**T23G5.2 CRAL-TRIO domain-containing protein T23G5.2, Caenorhabditis elegans**

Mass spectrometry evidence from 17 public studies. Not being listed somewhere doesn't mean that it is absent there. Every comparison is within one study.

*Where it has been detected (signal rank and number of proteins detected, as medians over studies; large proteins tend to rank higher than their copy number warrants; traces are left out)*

• embryo | rank 960 of 1900 (1 study)
• whole animal | rank 2200 of 5000 (3 studies, 1800 to 2600)
• young adult | rank 2300 of 5200 (2 studies, 1600 to 2900)
• L4 larva | rank 2900 of 6000 (1 study)
• dauer larva | rank 2100 of 3100 (1 study)
• whole organism | rank 2700 of 5100 (3 studies, 2400 to 2800)
• whole body | rank 3100 of 5100 (4 studies, 2600 to 3600)

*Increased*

• 200 µg/mL silica nanoparticles vs water mock control, in whole 4-day-old adult Caenorhabditis elegans EG1285 unc-47p::GFP GABAergic reporter worms: 1.6× (n=6)

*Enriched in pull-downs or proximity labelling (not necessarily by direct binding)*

• Sip1 pull-down vs pre-immune serum control, at 37 °C, in antiserum co-immunoprecipitations from lysate of mixed-stage Caenorhabditis elegans worms: 2.8× (n=3)
• Hsp16.2 pull-down vs pre-immune serum control, at 37 °C, in antiserum co-immunoprecipitations from lysate of mixed-stage Caenorhabditis elegans worms: 4.8× (n=3)